## 3-Oxolithocholic acid

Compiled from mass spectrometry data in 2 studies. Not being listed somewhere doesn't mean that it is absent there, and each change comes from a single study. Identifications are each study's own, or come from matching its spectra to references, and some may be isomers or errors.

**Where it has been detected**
- feces (Homo sapiens); 1 study
- blood serum (Homo sapiens); 1 study

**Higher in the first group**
- centenarians vs elderly (85-89 years) [feces of healthy adult humans]: 1.9x (n=108)